**ZEAMMB73_Zm00001d034771 – Elongation factor 2, Zea mays**

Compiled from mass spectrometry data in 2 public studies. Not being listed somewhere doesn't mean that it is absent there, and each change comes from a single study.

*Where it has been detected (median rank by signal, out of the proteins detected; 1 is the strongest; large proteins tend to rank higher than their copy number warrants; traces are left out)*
  embryo  rank 150 of 1700 (1 study)
  callus  rank 300 of 1400 (1 study)
  root  rank 570 of 2200 (1 study)

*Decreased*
  callus induced from immature embryo (one month) vs immature embryo [callus induced in culture from immature zygotic embryos of maize Tuxpeño VS-535 vs immature zygotic embryos of maize Tuxpeño VS-535]: 1.5× (n=3)